Title: Psmd6 – 26S proteasome non-ATPase regulatory subunit 6, Rattus norvegicus

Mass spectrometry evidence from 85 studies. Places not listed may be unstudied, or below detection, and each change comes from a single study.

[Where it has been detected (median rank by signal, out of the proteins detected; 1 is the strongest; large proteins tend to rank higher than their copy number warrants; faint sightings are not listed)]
• heart primordium | no. 440 of 7200 (1 study)
• RCS cells | no. 320 of 3400 (1 study)
• primitive heart tube | no. 470 of 7100 (1 study)
• R28 cells | no. 360 of 4200 (1 study)
• cultured neuronal cells | no. 490 of 6300 (1 study)
• astrocytes | no. 430 of 3700 (1 study)
• INS-1E cells | no. 570 of 6300 (2 studies, 470 to 670)
• left atrium | no. 570 of 5600 (1 study)
• PC12 cells | no. 490 of 3700 (2 studies, 380 to 600)
• right atrium | no. 660 of 5700 (1 study)
• thymus | no. 560 of 3800 (1 study)
• NR8383 cells | no. 750 of 6000 (1 study)
• cardiomyocyte-neuron co-culture | no. 510 of 2500 (1 study)
• prostate | no. 640 of 3900 (1 study)
• left ventricle | no. 810 of 5400 (1 study)
• cardiomyocytes | no. 720 of 4000 (3 studies, 500 to 1200)
• right ventricle | no. 850 of 5300 (1 study)
• cerebrospinal fluid | no. 370 of 990 (1 study)
• cardiac fibroblasts | no. 630 of 2800 (1 study)
• neurointermediate lobe of pituitary | no. 1000 of 7400 (2 studies, 970 to 1100)
• frontal cortex | no. 920 of 5800 (2 studies, 850 to 1000)
• INS-1 cells | no. 870 of 5000 (1 study)
• spermatids | no. 820 of 4200 (1 study)
• cortical neurons | no. 730 of 3300 (2 studies, 560 to 900)
• plantaris muscle | no. 430 of 1100 (1 study)
• Sertoli cells | no. 850 of 4400 (1 study)
• cerebellum molecular layer | no. 950 of 5100 (1 study)
• cerebellar white matter | no. 940 of 4900 (1 study)
• ependymal cells | no. 490 of 1100 (1 study)
• spermatocytes | no. 1000 of 4300 (1 study)
• heart left ventricle | no. 890 of 3300 (4 studies, 830 to 1600)
• oligodendrocyte precursor cells | no. 960 of 3400 (1 study)
• testis | no. 1100 of 4400 (2 studies, 1000 to 1200)
• glomerulus | no. 1400 of 6200 (1 study)
• kidney tubules | no. 1300 of 5900 (1 study)
• hippocampus | no. 1200 of 4400 (9 studies, middle half 1000 to 1200)
• heart | no. 1200 of 4200 (9 studies, middle half 1000 to 1200)
• bone marrow mesenchymal stromal cells | no. 1600 of 7300 (1 study)
• liver | no. 1100 of 3600 (8 studies, middle half 880 to 1400)
• kidney | no. 1600 of 6200 (4 studies, 950 to 1800)
• cochlea | no. 900 of 2000 (1 study)
• medial prefrontal cortex | no. 1300 of 4500 (1 study)
• nucleus accumbens | no. 1500 of 5900 (2 studies, 700 to 2400)
• ovary | no. 1000 of 2400 (1 study)
• biotube graft | no. 850 of 1600 (1 study)
• medial amygdala | no. 1400 of 4500 (1 study)
• neocortex | no. 1200 of 3300 (1 study)
• primary hepatocytes | no. 1000 of 2200 (1 study)
• brain | no. 1300 of 3300 (5 studies, 920 to 1600)
• lung | no. 2000 of 7600 (2 studies, 1800 to 2300)
• skeletal muscle | no. 1400 of 3400 (1 study)
• visual cortex | no. 1100 of 1900 (1 study)
• atrial cardiomyocytes | no. 1700 of 4400 (1 study)
• colon | no. 1100 of 1800 (1 study)
• cerebral cortex | no. 1900 of 3900 (1 study)
• spinal cord | no. 2500 of 6700 (2 studies, 2400 to 2600)
• trigeminal ganglion | no. 2400 of 4800 (1 study)

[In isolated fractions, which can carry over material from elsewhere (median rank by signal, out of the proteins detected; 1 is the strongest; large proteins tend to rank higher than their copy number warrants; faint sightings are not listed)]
• brain, synaptic vesicles | no. 160 of 3200 (1 study)
• INS-1E cells, cytoplasm | no. 280 of 6800 (1 study)
• liver, microsomes | no. 600 of 5400 (1 study)
• INS-1E cells, membranes | no. 1100 of 9300 (1 study)
• cultured neuronal cells, culture medium | no. 700 of 2900 (1 study)
• frontal cortex, synaptosomes | no. 1300 of 6700 (1 study)
• L6 myoblasts, membranes | no. 1600 of 6200 (1 study)
• INS-1E cells, nucleus | no. 2200 of 9300 (1 study)

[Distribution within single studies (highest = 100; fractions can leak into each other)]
• fractions of INS-1E cells: cytoplasm 100, whole 45, membranes 18, nucleus 8

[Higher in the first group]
• 3 days of differentiation vs undifferentiated myoblasts, in membrane-enriched fraction of rat L6 myoblast cell line differentiated into myotubes: 1.5× (n=3)
• 7-day myotubes vs undifferentiated myoblasts, in membrane-enriched fraction of rat L6 myoblast cell line differentiated into myotubes: 1.6× (n=3)

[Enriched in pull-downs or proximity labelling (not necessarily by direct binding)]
• PDE2A2-mCherry pull-down vs mCherry alone, in RFP-Trap pull-downs from neonatal rat ventricular myocytes: 13× (n=3)
• PDE3A1-mCherry pull-down vs mCherry alone, in RFP-Trap pull-downs from neonatal rat ventricular myocytes: 170× (n=3)
• PDE3A2-mCherry pull-down vs mCherry alone, in RFP-Trap pull-downs from neonatal rat ventricular myocytes: 5.9× (n=3)

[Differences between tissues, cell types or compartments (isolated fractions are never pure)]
• cardiac fibroblasts vs cardiomyocytes, in Rattus norvegicus: 1.5× lower (n=3)
• defect callus with scaffold vs contralateral bone, diabetic rats, 21 days, in femoral bone tissue of rats: 1.4× lower (n=4)
• cytoplasm vs total lysate, in Rattus norvegicus INS-1E cells: 1.7× higher (n=3)
• membrane fraction vs total lysate, in Rattus norvegicus INS-1E cells: 3.2× lower (n=3)
• nucleus vs total lysate, in Rattus norvegicus INS-1E cells: 5.8× lower (n=3)
• testis vs kidney, in Rattus norvegicus: 1.6× higher (n=4)
• testis vs liver, in Rattus norvegicus: 1.9× higher (n=3)